# Rpf1 (Ribosome production factor 1), Rattus norvegicus [F1MA20]

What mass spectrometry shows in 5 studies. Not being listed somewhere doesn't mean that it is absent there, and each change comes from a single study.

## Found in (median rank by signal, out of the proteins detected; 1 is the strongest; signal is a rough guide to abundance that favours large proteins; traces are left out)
- INS-1E cells; no. 3000 of 10000 (1 study)
- R28 cells; no. 2700 of 4200 (1 study)
- INS-1 cells; no. 3100 of 5000 (1 study)
- bone marrow mesenchymal stromal cells; no. 4600 of 7300 (1 study)

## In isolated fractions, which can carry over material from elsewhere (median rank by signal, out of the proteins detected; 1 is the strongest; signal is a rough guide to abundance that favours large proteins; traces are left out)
- INS-1E cells, nucleus; no. 1100 of 9300 (1 study)

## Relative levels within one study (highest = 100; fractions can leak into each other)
- fractions of INS-1E cells: nucleus 100, whole 23, membranes 15

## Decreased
- 3 days of differentiation vs undifferentiated myoblasts — membrane-enriched fraction of rat L6 myoblast cell line differentiated into myotubes — 1.3x (n=3)

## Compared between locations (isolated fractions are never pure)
- membrane fraction vs total lysate — Rattus norvegicus INS-1E cells — 1.8x lower (n=3)
- nucleus vs total lysate — Rattus norvegicus INS-1E cells — 4.2x higher (n=3)